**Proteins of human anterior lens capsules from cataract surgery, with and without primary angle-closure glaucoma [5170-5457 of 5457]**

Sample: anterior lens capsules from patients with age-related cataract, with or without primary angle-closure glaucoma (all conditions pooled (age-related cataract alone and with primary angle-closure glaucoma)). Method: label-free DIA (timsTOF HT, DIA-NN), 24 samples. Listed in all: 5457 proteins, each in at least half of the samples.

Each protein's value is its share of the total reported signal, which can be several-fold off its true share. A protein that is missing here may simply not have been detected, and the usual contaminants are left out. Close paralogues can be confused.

IPO13 (Importin-13) [O94829]: 4.9 ppm, detected in 18 of 24; ARHGAP21 (Rho GTPase-activating protein 21) [Q5T5U3]: 4.9 ppm, detected in 20 of 24; PBX1 (Pre-B-cell leukemia transcription factor 1) [P40424]: 4.9 ppm, detected in 18 of 24; CETN2 (Centrin-2) [P41208]: 4.9 ppm, detected in 14 of 24; GALNT1 (Polypeptide N-acetylgalactosaminyltransferase 1) [Q10472]: 4.9 ppm, detected in 16 of 24; ATP9A (Probable phospholipid-transporting ATPase IIA) [O75110]: 4.9 ppm, detected in 18 of 24; SEC11C (Signal peptidase complex catalytic subunit SEC11C) [Q9BY50]: 4.9 ppm, detected in 14 of 24; PARVB (Beta-parvin) [Q9HBI1]: 4.9 ppm, detected in 15 of 24; HAL (Histidine ammonia-lyase) [P42357]: 4.8 ppm, detected in 13 of 24; GPC4 (Glypican-4) [O75487]: 4.8 ppm, detected in 16 of 24; BYSL (Bystin) [Q13895]: 4.8 ppm, detected in 20 of 24.
USP16 (Ubiquitin carboxyl-terminal hydrolase 16) [Q9Y5T5]: 4.8 ppm, detected in 14 of 24; ZNF592 (Zinc finger protein 592) [Q92610]: 4.8 ppm, detected in 18 of 24; RICTOR (Rapamycin-insensitive companion of mTOR) [Q6R327]: 4.8 ppm, detected in 19 of 24; POLR2J/POLR2J3 (DNA-directed RNA polymerase II subunit RPB11-a) [P52435]: 4.8 ppm, detected in 14 of 24; SERPINA12 (Serpin A12) [Q8IW75]: 4.8 ppm, detected in 15 of 24; GFOD2 (Glucose-fructose oxidoreductase domain-containing protein 2) [Q3B7J2]: 4.8 ppm, detected in 15 of 24; NHERF2 (Na(+)/H(+) exchange regulatory cofactor NHE-RF2) [Q15599]: 4.8 ppm, detected in 18 of 24; MBD1 (Methyl-CpG-binding domain protein 1) [Q9UIS9]: 4.8 ppm, detected in 13 of 24; VEPH1 (Ventricular zone-expressed PH domain-containing protein homolog 1) [Q14D04]: 4.7 ppm, detected in 15 of 24; UHRF2 (E3 ubiquitin-protein ligase UHRF2) [Q96PU4]: 4.7 ppm, detected in 13 of 24; SFT2D3 (Vesicle transport protein SFT2C) [Q587I9]: 4.7 ppm, detected in 23 of 24.
IPO11 (Importin-11) [Q9UI26]: 4.7 ppm, detected in 15 of 24; LZTS2 (Leucine zipper putative tumor suppressor 2) [Q9BRK4]: 4.7 ppm, detected in 12 of 24; LRIG1 (Leucine-rich repeats and immunoglobulin-like domains protein 1) [Q96JA1]: 4.6 ppm, detected in 17 of 24; RAPGEF6 (Rap guanine nucleotide exchange factor 6) [Q8TEU7]: 4.6 ppm, detected in 16 of 24; NHEJ1 (Non-homologous end-joining factor 1) [Q9H9Q4]: 4.6 ppm, detected in 12 of 24; PHAF1 (Phagosome assembly factor 1) [Q9BSU1]: 4.6 ppm, detected in 13 of 24; LUC7L (Putative RNA-binding protein Luc7-like 1) [Q9NQ29]: 4.6 ppm, detected in 22 of 24; YIPF3 (Protein YIPF3) [Q9GZM5]: 4.6 ppm, detected in 17 of 24; BRAT1 (Integrator complex assembly factor BRAT1) [Q6PJG6]: 4.6 ppm, detected in 18 of 24; MTHFR (Methylenetetrahydrofolate reductase (NADPH)) [P42898]: 4.6 ppm, detected in 13 of 24; AFG2B (ATPase family gene 2 protein homolog B) [Q9BVQ7]: 4.6 ppm, detected in 20 of 24.
MAD2L1 (Mitotic spindle assembly checkpoint protein MAD2A) [Q13257]: 4.6 ppm, detected in 15 of 24; BRIX1 (Ribosome biogenesis protein BRX1 homolog) [Q8TDN6]: 4.6 ppm, detected in 16 of 24; CDK7 (Cyclin-dependent kinase 7) [P50613]: 4.5 ppm, detected in 18 of 24; YEATS4 (YEATS domain-containing protein 4) [O95619]: 4.5 ppm, detected in 16 of 24; HSPA12A (Heat shock 70 kDa protein 12A) [O43301]: 4.5 ppm, detected in 18 of 24; AMFR (E3 ubiquitin-protein ligase AMFR) [Q9UKV5]: 4.5 ppm, detected in 17 of 24; MRPS16 (Small ribosomal subunit protein bS16m) [Q9Y3D3]: 4.5 ppm, detected in 14 of 24; IPO8 (Importin-8) [O15397]: 4.5 ppm, detected in 19 of 24; ACBD6 (Acyl-CoA-binding domain-containing protein 6) [Q9BR61]: 4.5 ppm, detected in 14 of 24; JAK1 (Tyrosine-protein kinase JAK1) [P23458]: 4.5 ppm, detected in 23 of 24; BIRC6 (Dual E2 ubiquitin-conjugating enzyme/E3 ubiquitin-protein ligase BIRC6) [Q9NR09]: 4.5 ppm, detected in 13 of 24.
CTBS (Di-N-acetylchitobiase) [Q01459]: 4.5 ppm, detected in 22 of 24; TBP (TATA-box-binding protein) [P20226]: 4.5 ppm, detected in 13 of 24; UEVLD (Ubiquitin-conjugating enzyme E2 variant 3) [Q8IX04]: 4.5 ppm, detected in 18 of 24; B3GALT5 (Beta-1,3-galactosyltransferase 5) [Q9Y2C3]: 4.5 ppm, detected in 16 of 24; BORCS8 (BLOC-1-related complex subunit 8) [Q96FH0]: 4.5 ppm, detected in 12 of 24; RBM5 (RNA-binding protein 5) [P52756]: 4.5 ppm, detected in 13 of 24; PHAX (Phosphorylated adapter RNA export protein) [Q9H814]: 4.5 ppm, detected in 14 of 24; TTC4 (Tetratricopeptide repeat protein 4) [O95801]: 4.5 ppm, detected in 15 of 24; WDSUB1 (WD repeat, SAM and U-box domain-containing protein 1) [Q8N9V3]: 4.5 ppm, detected in 16 of 24; CHML (Rab proteins geranylgeranyltransferase component A 2) [P26374]: 4.5 ppm, detected in 20 of 24; QRICH1 (Transcriptional regulator QRICH1) [Q2TAL8]: 4.5 ppm, detected in 19 of 24.
KCTD5 (BTB/POZ domain-containing protein KCTD5) [Q9NXV2]: 4.4 ppm, detected in 12 of 24; POF1B (Protein POF1B) [Q8WVV4]: 4.4 ppm, detected in 12 of 24; POLR3B (DNA-directed RNA polymerase III subunit RPC2) [Q9NW08]: 4.4 ppm, detected in 18 of 24; POLR3A (DNA-directed RNA polymerase III subunit RPC1) [O14802]: 4.4 ppm, detected in 22 of 24; PXK (PX domain-containing protein kinase-like protein) [Q7Z7A4]: 4.4 ppm, detected in 15 of 24; APOC3 (Apolipoprotein C-III) [P02656]: 4.4 ppm, detected in 13 of 24; FBXO38 (F-box only protein 38) [Q6PIJ6]: 4.4 ppm, detected in 22 of 24; KBTBD4 (Kelch repeat and BTB domain-containing protein 4) [Q9NVX7]: 4.4 ppm, detected in 17 of 24; DHX8 (ATP-dependent RNA helicase DHX8) [Q14562]: 4.4 ppm, detected in 13 of 24; LYST (Lysosomal-trafficking regulator) [Q99698]: 4.4 ppm, detected in 19 of 24; WDR12 (Ribosome biogenesis protein WDR12) [Q9GZL7]: 4.4 ppm, detected in 17 of 24.
EFR3B (Protein EFR3 homolog B) [Q9Y2G0]: 4.4 ppm, detected in 13 of 24; UBR3 (E3 ubiquitin-protein ligase UBR3) [Q6ZT12]: 4.4 ppm, detected in 14 of 24; CDKN2C (Cyclin-dependent kinase 4 inhibitor C) [P42773]: 4.3 ppm, detected in 19 of 24; ARL15 (ADP-ribosylation factor-like protein 15) [Q9NXU5]: 4.3 ppm, detected in 17 of 24; NDP (Norrin) [Q00604]: 4.3 ppm, detected in 13 of 24; EEF1AKMT2 (EEF1A lysine methyltransferase 2) [Q5JPI9]: 4.3 ppm, detected in 14 of 24; PAK4 (Serine/threonine-protein kinase PAK 4) [O96013]: 4.3 ppm, detected in 13 of 24; ABHD17B (Alpha/beta hydrolase domain-containing protein 17B) [Q5VST6]: 4.2 ppm, detected in 21 of 24; CRPPA (D-ribitol-5-phosphate cytidylyltransferase) [A4D126]: 4.2 ppm, detected in 17 of 24; RASSF6 (Ras association domain-containing protein 6) [Q6ZTQ3]: 4.2 ppm, detected in 15 of 24; RGS7 (Regulator of G-protein signaling 7) [P49802]: 4.2 ppm, detected in 13 of 24.
ZFYVE1 (Zinc finger FYVE domain-containing protein 1) [Q9HBF4]: 4.2 ppm, detected in 13 of 24; TSSC4 (U5 small nuclear ribonucleoprotein TSSC4) [Q9Y5U2]: 4.2 ppm, detected in 12 of 24; AMACR (Alpha-methylacyl-CoA racemase) [Q9UHK6]: 4.1 ppm, detected in 15 of 24; PNPLA2 (Patatin-like phospholipase domain-containing protein 2) [Q96AD5]: 4.1 ppm, detected in 14 of 24; VEGFA (Vascular endothelial growth factor A, long form) [P15692]: 4.1 ppm, detected in 17 of 24; RAB3IL1 (Guanine nucleotide exchange factor for Rab-3A) [Q8TBN0]: 4.1 ppm, detected in 16 of 24; UBE2L6 (Ubiquitin/ISG15-conjugating enzyme E2 L6) [O14933]: 4.1 ppm, detected in 22 of 24; DNAJB14 (DnaJ homolog subfamily B member 14) [Q8TBM8]: 4.1 ppm, detected in 13 of 24; FAM117B (Protein FAM117B) [Q6P1L5]: 4.1 ppm, detected in 17 of 24; ARHGEF16 (Rho guanine nucleotide exchange factor 16) [Q5VV41]: 4.1 ppm, detected in 14 of 24; ERCC6 (DNA excision repair protein ERCC-6) [Q03468]: 4.1 ppm, detected in 17 of 24.
VPS37A (Vacuolar protein sorting-associated protein 37A) [Q8NEZ2]: 4.1 ppm, detected in 15 of 24; ZFYVE16 (Zinc finger FYVE domain-containing protein 16) [Q7Z3T8]: 4.1 ppm, detected in 17 of 24; ADHFE1 (Hydroxyacid-oxoacid transhydrogenase, mitochondrial) [Q8IWW8]: 4.1 ppm, detected in 16 of 24; NCOR2 (Nuclear receptor corepressor 2) [Q9Y618]: 4 ppm, detected in 19 of 24; FSTL1 (Follistatin-related protein 1) [Q12841]: 4 ppm, detected in 13 of 24; MYLK2 (Myosin light chain kinase 2, skeletal/cardiac muscle) [Q9H1R3]: 4 ppm, detected in 12 of 24; SEMA3A (Semaphorin-3A) [Q14563]: 4 ppm, detected in 15 of 24; CAND2 (Cullin-associated NEDD8-dissociated protein 2) [O75155]: 4 ppm, detected in 22 of 24; B4GALT7 (Beta-1,4-galactosyltransferase 7) [Q9UBV7]: 4 ppm, detected in 16 of 24; HOMER2 (Homer protein homolog 2) [Q9NSB8]: 4 ppm, detected in 12 of 24; RFTN1 (Raftlin) [Q14699]: 4 ppm, detected in 13 of 24.
SRXN1 (Sulfiredoxin-1) [Q9BYN0]: 4 ppm, detected in 12 of 24; KDM5C (Lysine-specific demethylase 5C) [P41229]: 4 ppm, detected in 16 of 24; AKAP9 (A-kinase anchor protein 9) [Q99996]: 4 ppm, detected in 12 of 24; TRIM33 (E3 ubiquitin-protein ligase TRIM33) [Q9UPN9]: 4 ppm, detected in 18 of 24; SLC9A6 (Sodium/hydrogen exchanger 6) [Q92581]: 4 ppm, detected in 14 of 24; METTL5 (rRNA N(6)-adenosine-methyltransferase METTL5) [Q9NRN9]: 4 ppm, detected in 12 of 24; ARHGEF18 (Rho guanine nucleotide exchange factor 18) [Q6ZSZ5]: 4 ppm, detected in 14 of 24; TMEM168 (Transmembrane protein 168) [Q9H0V1]: 4 ppm, detected in 16 of 24; GPAM (Glycerol-3-phosphate acyltransferase 1, mitochondrial) [Q9HCL2]: 4 ppm, detected in 15 of 24; FRMD8 (FERM domain-containing protein 8) [Q9BZ67]: 4 ppm, detected in 14 of 24; SLC2A10 (Solute carrier family 2, facilitated glucose transporter member 10) [O95528]: 4 ppm, detected in 16 of 24.
UBA7 (Ubiquitin-like modifier-activating enzyme 7) [P41226]: 3.9 ppm, detected in 17 of 24; RGL1 (Ral guanine nucleotide dissociation stimulator-like 1) [Q9NZL6]: 3.9 ppm, detected in 17 of 24; LARP4B (La-related protein 4B) [Q92615]: 3.9 ppm, detected in 16 of 24; INPP5A (Inositol polyphosphate-5-phosphatase A) [Q14642]: 3.9 ppm, detected in 16 of 24; STK38L (Serine/threonine-protein kinase 38-like) [Q9Y2H1]: 3.9 ppm, detected in 17 of 24; SLC6A11 (Sodium- and chloride-dependent GABA transporter 3) [P48066]: 3.9 ppm, detected in 16 of 24; ALAS1 (5-aminolevulinate synthase, non-specific, mitochondrial) [P13196]: 3.9 ppm, detected in 17 of 24; ZSWIM8 (Zinc finger SWIM domain-containing protein 8) [A7E2V4]: 3.9 ppm, detected in 19 of 24; COX18 (Cytochrome c oxidase assembly protein COX18, mitochondrial) [Q8N8Q8]: 3.9 ppm, detected in 12 of 24; SLC5A6 (Sodium-dependent multivitamin transporter) [Q9Y289]: 3.9 ppm, detected in 19 of 24; SLIT3 (Slit homolog 3 protein) [O75094]: 3.9 ppm, detected in 13 of 24.
SUMF1 (Formylglycine-generating enzyme) [Q8NBK3]: 3.8 ppm, detected in 16 of 24; GAL3ST1 (Galactosylceramide sulfotransferase) [Q99999]: 3.8 ppm, detected in 14 of 24; APBB1 (Amyloid beta precursor protein binding family B member 1) [O00213]: 3.8 ppm, detected in 14 of 24; YPEL5 (Protein yippee-like 5) [P62699]: 3.8 ppm, detected in 14 of 24; MISP (Mitotic interactor and substrate of PLK1) [Q8IVT2]: 3.8 ppm, detected in 15 of 24; TNFSF12 (Tumor necrosis factor ligand superfamily member 12) [O43508]: 3.8 ppm, detected in 16 of 24; TMEM41B (Transmembrane protein 41B) [Q5BJD5]: 3.8 ppm, detected in 12 of 24; HEXD (Hexosaminidase D) [Q8WVB3]: 3.8 ppm, detected in 18 of 24; CNTN1 (Contactin-1) [Q12860]: 3.7 ppm, detected in 16 of 24; HGD (Homogentisate 1,2-dioxygenase) [Q93099]: 3.7 ppm, detected in 15 of 24; CTDSPL2 (CTD small phosphatase-like protein 2) [Q05D32]: 3.7 ppm, detected in 17 of 24.
KDM5B (Lysine-specific demethylase 5B) [Q9UGL1]: 3.7 ppm, detected in 14 of 24; TCAIM (T-cell activation inhibitor, mitochondrial) [Q8N3R3]: 3.7 ppm, detected in 12 of 24; MSTO1 (Protein misato homolog 1) [Q9BUK6]: 3.7 ppm, detected in 15 of 24; AP5M1 (AP-5 complex subunit mu-1) [Q9H0R1]: 3.7 ppm, detected in 16 of 24; DDX27 (Probable ATP-dependent RNA helicase DDX27) [Q96GQ7]: 3.7 ppm, detected in 19 of 24; PLCB4 (1-phosphatidylinositol 4,5-bisphosphate phosphodiesterase beta-4) [Q15147]: 3.7 ppm, detected in 16 of 24; MAP4K4 (Mitogen-activated protein kinase kinase kinase kinase 4) [O95819]: 3.7 ppm, detected in 13 of 24; HDAC3 (Histone deacetylase 3) [O15379]: 3.7 ppm, detected in 13 of 24; MYH1 (Myosin-1) [P12882]: 3.6 ppm, detected in 13 of 24; LRCH3 (DISP complex protein LRCH3) [Q96II8]: 3.6 ppm, detected in 13 of 24; PRORP (Mitochondrial ribonuclease P catalytic subunit) [O15091]: 3.6 ppm, detected in 21 of 24.
RFESD (Rieske domain-containing protein) [Q8TAC1]: 3.6 ppm, detected in 13 of 24; MLST8 (Target of rapamycin complex subunit LST8) [Q9BVC4]: 3.6 ppm, detected in 14 of 24; TLCD3A (TLC domain-containing protein 3A) [Q8TBR7]: 3.6 ppm, detected in 12 of 24; BRD4 (Bromodomain-containing protein 4) [O60885]: 3.6 ppm, detected in 15 of 24; MYOC (Myocilin) [Q99972]: 3.6 ppm, detected in 12 of 24; PPTC7 (Protein phosphatase PTC7 homolog) [Q8NI37]: 3.5 ppm, detected in 12 of 24; NEDD4 (E3 ubiquitin-protein ligase NEDD4) [P46934]: 3.5 ppm, detected in 20 of 24; PLCB3 (1-phosphatidylinositol 4,5-bisphosphate phosphodiesterase beta-3) [Q01970]: 3.5 ppm, detected in 12 of 24; PDGFA (Platelet-derived growth factor subunit A) [P04085]: 3.5 ppm, detected in 12 of 24; TMEM47 (Transmembrane protein 47) [Q9BQJ4]: 3.5 ppm, detected in 14 of 24; MLH1 (DNA mismatch repair protein Mlh1) [P40692]: 3.5 ppm, detected in 12 of 24.
VSNL1 (Visinin-like protein 1) [P62760]: 3.5 ppm, detected in 14 of 24; PLEKHA5 (Pleckstrin homology domain-containing family A member 5) [Q9HAU0]: 3.5 ppm, detected in 16 of 24; MTMR14 (Phosphatidylinositol-3,5-bisphosphate 3-phosphatase MTMR14) [Q8NCE2]: 3.5 ppm, detected in 16 of 24; MLPH (Melanophilin) [Q9BV36]: 3.5 ppm, detected in 15 of 24; DDX50 (ATP-dependent RNA helicase DDX50) [Q9BQ39]: 3.4 ppm, detected in 19 of 24; HMGN5 (High mobility group nucleosome-binding domain-containing protein 5) [P82970]: 3.4 ppm, detected in 17 of 24; MTNAP1 (Mitochondrial nucleoid-associated protein 1) [Q9BSJ5]: 3.4 ppm, detected in 14 of 24; ARRB2 (Beta-arrestin-2) [P32121]: 3.4 ppm, detected in 15 of 24; LONP2 (Lon protease homolog 2, peroxisomal) [Q86WA8]: 3.4 ppm, detected in 19 of 24; RIOK3 (Serine/threonine-protein kinase RIO3) [O14730]: 3.4 ppm, detected in 15 of 24; ZPR1 (Zinc finger protein ZPR1) [O75312]: 3.4 ppm, detected in 13 of 24.
TRIO (Triple functional domain protein) [O75962]: 3.3 ppm, detected in 14 of 24; DDX60 (Probable ATP-dependent RNA helicase DDX60) [Q8IY21]: 3.3 ppm, detected in 13 of 24; CNPY2 (Protein canopy homolog 2) [Q9Y2B0]: 3.3 ppm, detected in 20 of 24; GGT7 (Glutathione hydrolase 7) [Q9UJ14]: 3.3 ppm, detected in 17 of 24; RPS6KB1 (Ribosomal protein S6 kinase beta-1) [P23443]: 3.3 ppm, detected in 12 of 24; PNPLA7 (Patatin-like phospholipase domain-containing protein 7) [Q6ZV29]: 3.3 ppm, detected in 16 of 24; MED23 (Mediator of RNA polymerase II transcription subunit 23) [Q9ULK4]: 3.3 ppm, detected in 12 of 24; ITGA1 (Integrin alpha-1) [P56199]: 3.3 ppm, detected in 12 of 24; SNX7 (Sorting nexin-7) [Q9UNH6]: 3.3 ppm, detected in 14 of 24; NTHL1 (Endonuclease III-like protein 1) [P78549]: 3.3 ppm, detected in 13 of 24; PEX1 (Peroxisomal ATPase PEX1) [O43933]: 3.3 ppm, detected in 17 of 24.
SLC25A44 (Solute carrier family 25 member 44) [Q96H78]: 3.3 ppm, detected in 12 of 24; RCOR3 (REST corepressor 3) [Q9P2K3]: 3.2 ppm, detected in 13 of 24; PDE4DIP (Myomegalin) [Q5VU43]: 3.2 ppm, detected in 16 of 24; DCAF11 (DDB1- and CUL4-associated factor 11) [Q8TEB1]: 3.2 ppm, detected in 15 of 24; PPP1R12C (Protein phosphatase 1 regulatory subunit 12C) [Q9BZL4]: 3.2 ppm, detected in 16 of 24; UTP15 (U3 small nucleolar RNA-associated protein 15 homolog) [Q8TED0]: 3.2 ppm, detected in 18 of 24; LDLRAP1 (Low density lipoprotein receptor adapter protein 1) [Q5SW96]: 3.2 ppm, detected in 14 of 24; POLD2 (DNA polymerase delta subunit 2) [P49005]: 3.2 ppm, detected in 16 of 24; HDDC3 (Guanosine-3',5'-bis(diphosphate) 3'-pyrophosphohydrolase MESH1) [Q8N4P3]: 3.1 ppm, detected in 14 of 24; DPH6 (Diphthine--ammonia ligase) [Q7L8W6]: 3.1 ppm, detected in 13 of 24; POLR3F (DNA-directed RNA polymerase III subunit RPC6) [Q9H1D9]: 3.1 ppm, detected in 13 of 24.
ST8SIA1 (Alpha-N-acetylneuraminide alpha-2,8-sialyltransferase) [Q92185]: 3.1 ppm, detected in 14 of 24; CALHM2 (Calcium homeostasis modulator protein 2) [Q9HA72]: 3.1 ppm, detected in 13 of 24; COPZ2 (Coatomer subunit zeta-2) [Q9P299]: 3.1 ppm, detected in 13 of 24; MFSD5 (Molybdate-anion transporter) [Q6N075]: 3.1 ppm, detected in 12 of 24; RILP (Rab-interacting lysosomal protein) [Q96NA2]: 3 ppm, detected in 13 of 24; TRIT1 (tRNA dimethylallyltransferase) [Q9H3H1]: 3 ppm, detected in 16 of 24; TGFBR1 (TGF-beta receptor type-1) [P36897]: 3 ppm, detected in 16 of 24; CLSTN2 (Calsyntenin-2) [Q9H4D0]: 3 ppm, detected in 13 of 24; UXT (Protein UXT) [Q9UBK9]: 3 ppm, detected in 14 of 24; ZER1 (Protein zer-1 homolog) [Q7Z7L7]: 3 ppm, detected in 13 of 24; KDM1B (Lysine-specific histone demethylase 2) [Q8NB78]: 3 ppm, detected in 15 of 24.
GALNT7 (N-acetylgalactosaminyltransferase 7) [Q86SF2]: 3 ppm, detected in 12 of 24; NEGR1 (Neuronal growth regulator 1) [Q7Z3B1]: 2.9 ppm, detected in 16 of 24; ARID1A (AT-rich interactive domain-containing protein 1A) [O14497]: 2.9 ppm, detected in 12 of 24; STRA6 (Receptor for retinol uptake STRA6) [Q9BX79]: 2.9 ppm, detected in 14 of 24; WDR3 (WD repeat-containing protein 3) [Q9UNX4]: 2.9 ppm, detected in 13 of 24; VWF (von Willebrand factor) [P04275]: 2.9 ppm, detected in 14 of 24; CES2 (Cocaine esterase) [O00748]: 2.9 ppm, detected in 17 of 24; TEX2 (Testis-expressed protein 2) [Q8IWB9]: 2.9 ppm, detected in 14 of 24; CASP6 (Caspase-6) [P55212]: 2.9 ppm, detected in 13 of 24; GP1BB (Platelet glycoprotein Ib beta chain) [P13224]: 2.9 ppm, detected in 13 of 24; MAU2 (MAU2 chromatid cohesion factor homolog) [Q9Y6X3]: 2.9 ppm, detected in 15 of 24.
TERF2 (Telomeric repeat-binding factor 2) [Q15554]: 2.8 ppm, detected in 21 of 24; ORC3 (Origin recognition complex subunit 3) [Q9UBD5]: 2.8 ppm, detected in 15 of 24; LRRC24 (Leucine-rich repeat-containing protein 24) [Q50LG9]: 2.8 ppm, detected in 12 of 24; C2CD2L (Phospholipid transfer protein C2CD2L) [O14523]: 2.8 ppm, detected in 14 of 24; DAB2IP (Disabled homolog 2-interacting protein) [Q5VWQ8]: 2.8 ppm, detected in 12 of 24; MYO9B (Unconventional myosin-IXb) [Q13459]: 2.8 ppm, detected in 17 of 24; SLC4A1AP (Kanadaptin) [Q9BWU0]: 2.8 ppm, detected in 19 of 24; NOG (Noggin) [Q13253]: 2.8 ppm, detected in 12 of 24; STXBP4 (Syntaxin-binding protein 4) [Q6ZWJ1]: 2.7 ppm, detected in 14 of 24; FERRY3 (Ferry endosomal RAB5 effector complex subunit 3) [Q9NQ89]: 2.7 ppm, detected in 13 of 24; LARGE2 (Xylosyl- and glucuronyltransferase LARGE2) [Q8N3Y3]: 2.7 ppm, detected in 16 of 24.
PLBD1 (Phospholipase B-like 1) [Q6P4A8]: 2.6 ppm, detected in 15 of 24; POLI (DNA polymerase iota) [Q9UNA4]: 2.6 ppm, detected in 13 of 24; SUGCT (Succinyl-CoA:glutarate CoA-transferase) [Q9HAC7]: 2.6 ppm, detected in 14 of 24; PEX2 (Peroxisome biogenesis factor 2) [P28328]: 2.6 ppm, detected in 12 of 24; GRAMD2B (GRAM domain-containing protein 2B) [Q96HH9]: 2.6 ppm, detected in 16 of 24; DCUN1D4 (DCN1-like protein 4) [Q92564]: 2.6 ppm, detected in 13 of 24; CPE (Carboxypeptidase E) [P16870]: 2.6 ppm, detected in 13 of 24; PLD2 (Phospholipase D2) [O14939]: 2.5 ppm, detected in 14 of 24; CST6 (Cystatin-M) [Q15828]: 2.5 ppm, detected in 12 of 24; THAP11 (THAP domain-containing protein 11) [Q96EK4]: 2.5 ppm, detected in 14 of 24; SAMHD1 (Deoxynucleoside triphosphate triphosphohydrolase SAMHD1) [Q9Y3Z3]: 2.5 ppm, detected in 14 of 24.
BICD2 (Protein bicaudal D homolog 2) [Q8TD16]: 2.5 ppm, detected in 12 of 24; PADI2 (Protein-arginine deiminase type-2) [Q9Y2J8]: 2.5 ppm, detected in 14 of 24; PHF14 (PHD finger protein 14) [O94880]: 2.5 ppm, detected in 13 of 24; ERMAP (Erythroid membrane-associated protein) [Q96PL5]: 2.5 ppm, detected in 12 of 24; CSNK1G2 (Casein kinase I isoform gamma-2) [P78368]: 2.4 ppm, detected in 13 of 24; DNAJA4 (DnaJ homolog subfamily A member 4) [Q8WW22]: 2.4 ppm, detected in 12 of 24; MAPKAP1 (Target of rapamycin complex 2 subunit MAPKAP1) [Q9BPZ7]: 2.4 ppm, detected in 13 of 24; MTR (Methionine synthase) [Q99707]: 2.4 ppm, detected in 18 of 24; GNG2 (Guanine nucleotide-binding protein G(I)/G(S)/G(O) subunit gamma-2) [P59768]: 2.4 ppm, detected in 15 of 24; CCT6B (T-complex protein 1 subunit zeta-2) [Q92526]: 2.4 ppm, detected in 13 of 24; MED24 (Mediator of RNA polymerase II transcription subunit 24) [O75448]: 2.4 ppm, detected in 12 of 24.
USP25 (Ubiquitin carboxyl-terminal hydrolase 25) [Q9UHP3]: 2.3 ppm, detected in 12 of 24; TCAF1 (TRPM8 channel-associated factor 1) [Q9Y4C2]: 2.3 ppm, detected in 17 of 24; FBXW2 (F-box/WD repeat-containing protein 2) [Q9UKT8]: 2.3 ppm, detected in 13 of 24; ATP13A3 (Polyamine-transporting ATPase 13A3) [Q9H7F0]: 2.3 ppm, detected in 13 of 24; SYDE1 (Rho GTPase-activating protein SYDE1) [Q6ZW31]: 2.3 ppm, detected in 12 of 24; ARHGAP23 (Rho GTPase-activating protein 23) [Q9P227]: 2.3 ppm, detected in 13 of 24; WAC (WW domain-containing adapter protein with coiled-coil) [Q9BTA9]: 2.3 ppm, detected in 14 of 24; AMIGO2 (Amphoterin-induced protein 2) [Q86SJ2]: 2.2 ppm, detected in 14 of 24; KLC2 (Kinesin light chain 2) [Q9H0B6]: 2.2 ppm, detected in 12 of 24; FBXW8 (F-box/WD repeat-containing protein 8) [Q8N3Y1]: 2.2 ppm, detected in 16 of 24; NLRP2 (NACHT, LRR and PYD domains-containing protein 2) [Q9NX02]: 2.2 ppm, detected in 12 of 24.
EPHA5 (Ephrin type-A receptor 5) [P54756]: 2.2 ppm, detected in 12 of 24; SBNO1 (Protein strawberry notch homolog 1) [A3KN83]: 2.2 ppm, detected in 15 of 24; COIL (Coilin) [P38432]: 2.2 ppm, detected in 13 of 24; FAM8A1 (Protein FAM8A1) [Q9UBU6]: 2.2 ppm, detected in 12 of 24; MTMR3 (Phosphatidylinositol-3,5-bisphosphate 3-phosphatase MTMR3) [Q13615]: 2.2 ppm, detected in 12 of 24; SEMA4C (Semaphorin-4C) [Q9C0C4]: 2.1 ppm, detected in 12 of 24; ARSK (Arylsulfatase K) [Q6UWY0]: 2 ppm, detected in 13 of 24; DUS2 (tRNA-dihydrouridine(20) synthase [NAD(P)+]-like) [Q9NX74]: 2 ppm, detected in 15 of 24; DNAJC1 (DnaJ homolog subfamily C member 1) [Q96KC8]: 2 ppm, detected in 12 of 24; MDC1 (Mediator of DNA damage checkpoint protein 1) [Q14676]: 2 ppm, detected in 12 of 24; ALDH3B1 (Aldehyde dehydrogenase family 3 member B1) [P43353]: 2 ppm, detected in 13 of 24.
NTF3 (Neurotrophin-3) [P20783]: 2 ppm, detected in 14 of 24; NECTIN3 (Nectin-3) [Q9NQS3]: 1.9 ppm, detected in 17 of 24; SLC25A35 (Solute carrier family 25 member 35) [Q3KQZ1]: 1.9 ppm, detected in 12 of 24; RANBP9 (Ran-binding protein 9) [Q96S59]: 1.9 ppm, detected in 13 of 24; ST3GAL1 (CMP-N-acetylneuraminate-beta-galactosamide-alpha-2,3-sialyltransferase 1) [Q11201]: 1.9 ppm, detected in 12 of 24; GTPBP6 (Putative GTP-binding protein 6) [O43824]: 1.9 ppm, detected in 13 of 24; METTL16 (RNA N(6)-adenosine-methyltransferase METTL16) [Q86W50]: 1.8 ppm, detected in 14 of 24; WDR36 (WD repeat-containing protein 36) [Q8NI36]: 1.8 ppm, detected in 12 of 24; RNGTT (mRNA-capping enzyme) [O60942]: 1.8 ppm, detected in 13 of 24; AGTPBP1 (Cytosolic carboxypeptidase 1) [Q9UPW5]: 1.7 ppm, detected in 15 of 24; CDC123 (Translation initiation factor eIF2 assembly protein) [O75794]: 1.7 ppm, detected in 12 of 24.
C12orf57 (Protein C10) [Q99622]: 1.7 ppm, detected in 13 of 24; SDAD1 (Protein SDA1 homolog) [Q9NVU7]: 1.7 ppm, detected in 14 of 24; ANKH (Mineralization regulator ANKH) [Q9HCJ1]: 1.7 ppm, detected in 13 of 24; HEATR1 (HEAT repeat-containing protein 1) [Q9H583]: 1.6 ppm, detected in 13 of 24; SNX14 (Sorting nexin-14) [Q9Y5W7]: 1.5 ppm, detected in 16 of 24; PANK2 (Pantothenate kinase 2, mitochondrial) [Q9BZ23]: 1.5 ppm, detected in 16 of 24; GSDME (Gasdermin-E) [O60443]: 1.4 ppm, detected in 12 of 24; RIOX1 (Ribosomal oxygenase 1) [Q9H6W3]: 1.4 ppm, detected in 13 of 24; DICER1 (Endoribonuclease Dicer) [Q9UPY3]: 1.4 ppm, detected in 12 of 24; SLC16A4 (Monocarboxylate transporter 5) [O15374]: 1.3 ppm, detected in 12 of 24; TCIRG1 (V-type proton ATPase 116 kDa subunit a 3) [Q13488]: 1.3 ppm, detected in 14 of 24.
GATAD2A (Transcriptional repressor p66-alpha) [Q86YP4]: 1.3 ppm, detected in 12 of 24; B4GALT3 (Beta-1,4-galactosyltransferase 3) [O60512]: 1 ppm, detected in 12 of 24.